# Apba1 (Amyloid-beta A4 precursor protein-binding family A member 1), Mus musculus [B2RUJ5]

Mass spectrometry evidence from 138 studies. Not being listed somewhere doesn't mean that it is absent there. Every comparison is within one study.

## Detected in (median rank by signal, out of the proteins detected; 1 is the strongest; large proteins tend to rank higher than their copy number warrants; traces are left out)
- midbrain; #950 of 5100 (1 study)
- thalamus; #1600 of 8800 (1 study)
- dentate gyrus; #1300 of 4700 (1 study)
- olfactory bulb; #1500 of 5200 (2 studies, 1300 to 1700)
- cortical neurons; #1500 of 5500 (6 studies, 1000 to 2900)
- cortical neurons (Mus musculus with West Nile virus); #1700 of 4800 (1 study)
- cerebellum; #1900 of 6000 (7 studies, 1500 to 2200)
- hippocampal neurons; #2200 of 7300 (2 studies, 2000 to 2500)
- cultured hippocampal neurons; #1800 of 4400 (1 study)
- striatum; #2000 of 5700 (7 studies, 920 to 3200)
- frontal cortex; #2000 of 5400 (2 studies, 1300 to 2700)
- brain; #2000 of 5600 (37 studies, middle half 1600 to 2300)
- cerebral cortex; #2100 of 5600 (12 studies, middle half 1600 to 2400)
- hypothalamus; #2200 of 6200 (6 studies, 1700 to 3400)
- mixed forebrain culture; #1600 of 3300 (1 study)
- brainstem; #2000 of 5000 (2 studies, 1800 to 2200)
- primary neurons; #3000 of 9200 (1 study)
- cortico-hippocampal neurons; #2000 of 3800 (1 study)
- prefrontal cortex; #2500 of 5600 (4 studies, 2200 to 2700)
- hippocampus; #2500 of 5000 (25 studies, middle half 2200 to 2800)
- spinal cord; #2100 of 3400 (4 studies, 2000 to 2100)
- ventral tegmental area; #2100 of 3200 (1 study)
- round spermatids; #2900 of 6100 (2 studies, 2500 to 3300)
- corpus callosum; #2800 of 5100 (2 studies, 2500 to 3100)
- forebrain; #3500 of 7600 (1 study)
- nucleus accumbens; #3000 of 5400 (1 study)
- bone marrow inflammatory monocytes; #3400 of 6700 (1 study)
- sciatic nerve; #3600 of 7100 (2 studies, 3100 to 4100)
- retina; #3700 of 7300 (3 studies, 2600 to 4200)
- forebrain excitatory neurons; #3000 of 4700 (1 study)
- testis; #3700 of 6800 (2 studies, 3100 to 4400)
- lung; #3500 of 5400 (2 studies, 2500 to 4600)
- liver; #3700 of 5700 (3 studies, 2100 to 4900)
- kidney; #4100 of 6800 (3 studies, 2400 to 5200)
- glomeruli; #5000 of 9700 (1 study)
- spinal cord macrophages; #5100 of 8400 (1 study)

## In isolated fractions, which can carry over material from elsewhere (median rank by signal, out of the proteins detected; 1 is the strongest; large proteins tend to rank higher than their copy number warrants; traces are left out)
- cerebral cortex, synaptoneurosomes; #1100 of 8600 (1 study)
- cortical neuron neurites, neurites; #1200 of 4500 (1 study)

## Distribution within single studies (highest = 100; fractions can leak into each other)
- brain 100, liver 20, kidney 13
- brain 100, liver 29, kidney 25
- brain 100, lung 30, subcutaneous white adipose tissue 29, gonadal adipose tissue 26, down to large intestine 19

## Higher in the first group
- medium from Atg7 knockout adipocytes vs medium from wild type adipocytes, both on high-fat diet [medium conditioned for 24 h by gonadal white adipose tissue adipocytes from high-fat-diet-fed mice]: 2.1-fold (n=4)
- bleomycin (21 days) vs PBS, in wild type [lung of adult C57BL/6J mice]: 1.3-fold (n=3)
- postnatal day 15 vs day 10 [oocytes isolated from mouse ovaries]: 2.1-fold (n=6)
- early pachytene vs zygotene spermatocytes [sorted male germ cells from mouse testis]: 1.9-fold (n=3)
- early diplotene vs late pachytene spermatocytes [sorted male germ cells from mouse testis]: 1.5-fold (n=3)

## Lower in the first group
- GATA-2 -77 enhancer mutant vs wild type [FACS-sorted blood progenitor cells from mice]: 2-fold (n=3)
- 4 weeks vs 1 week of age [brain of C57BL/6J mice]: 1.9-fold (n=9)
- 8F mini-oocytes (day 21) vs in vivo fully grown oocytes [oocyte-like cells (mini-oocytes) induced in culture from mouse embryonic stem cells vs fully grown oocytes collected from ovaries of mice]: 1.9-fold (n=3)
- round spermatids vs late diplotene spermatocytes [sorted male germ cells from mouse testis]: 1.9-fold (n=3)

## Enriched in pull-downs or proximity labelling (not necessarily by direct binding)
- R3 peptide pull-down vs A3 control peptide pull-down [pull-downs with biotinylated peptides from sciatic nerve axoplasm of mice]: quantified only in R3 peptide (n=3)
- APEX2 labeling vs APEX2-negative control [streptavidin pull-downs from striatum of adult mice with APEX2 expressed in dopaminergic neurons]: quantified only in Str APEX2 (n=4)
- Anxa1-Cre APEX2 pull-down vs Cre-negative control, Lrrk2 G2019S vehicle [streptavidin pull-downs of APEX2-biotinylated proteins from the striatum of adult mice with Anxa1-Cre-targeted dopamine axons]: 1900-fold (n=3)
- Anxa1-Cre APEX2 pull-down vs Cre-negative control, Lrrk2 G2019S vehicle [streptavidin pull-downs of APEX2-biotinylated proteins from the substantia nigra pars compacta of adult mice with Anxa1-Cre-targeted dopamine neurons]: 190-fold (n=3)
- APEX2 labeling vs APEX2-negative control [streptavidin pull-downs from ventral midbrain of adult mice with APEX2 expressed in dopaminergic neurons]: quantified only in VM APEX2 (n=4)

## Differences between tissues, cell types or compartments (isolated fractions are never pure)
- brain capillary fraction vs whole brain lysate [Mus musculus]: 5.2-fold lower (n=4)
- isolated brain endothelial cells vs full brain tissue [Mus musculus]: 98-fold lower (n=4)
- kidney vs brain [Mus musculus]: 7.6-fold lower (n=2)
- kidney vs brain [Mus musculus]: 4-fold lower (n=2)
- liver vs brain [Mus musculus]: 4.9-fold lower (n=2)
- liver vs brain [Mus musculus]: 3.5-fold lower (n=2)

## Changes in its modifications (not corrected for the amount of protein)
- S246 phosphorylation (B2RUJ5): dexamethasone vs untreated, both unstimulated [mouse 3T3-L1 adipocytes differentiated in culture]: 2.1-fold lower (n=4)
- S250 phosphorylation (B2RUJ5): dexamethasone vs untreated, both unstimulated [mouse 3T3-L1 adipocytes differentiated in culture]: 2.1-fold lower (n=4)
- S267 phosphorylation (B2RUJ5): 450 mOsm/l medium vs 350 mOsm/l control, both at 37 °C [quiescent primary lung fibroblasts from mice, grown to confluence in culture]: 1.4-fold higher (n=2)
- S317 phosphorylation (B2RUJ5): 32 °C vs 37 °C, both in 350 mOsm/l medium [quiescent primary lung fibroblasts from mice, grown to confluence in culture]: 1.4-fold higher (n=2)
- S372 and/or T375 phosphorylation (B2RUJ5): P301S (PS19) tauopathy model vs wild type [brain (anterior left hemisphere) of mice]: 3.4-fold higher (n=4)
- S391 phosphorylation (B2RUJ5): pilocarpine-induced status epilepticus vs mock treatment, both 4 h after, diazepam given to both [hippocampus of adult male C57BL/6N mice]: 1.3-fold higher (n=4)
- S573 phosphorylation (B2RUJ5): TrkC D240A;D242A knock-in vs wild type [cortex of 4-6 week-old mice]: 1.5-fold lower (n=4)
- S87 phosphorylation (B2RUJ5): TrkC D240A;D242A knock-in vs wild type [cortex of 4-6 week-old mice]: 1.4-fold lower (n=4)
- Y268 phosphorylation (B2RUJ5): dexamethasone vs untreated, both insulin-stimulated [mouse 3T3-L1 adipocytes differentiated in culture]: 1.8-fold lower (n=4)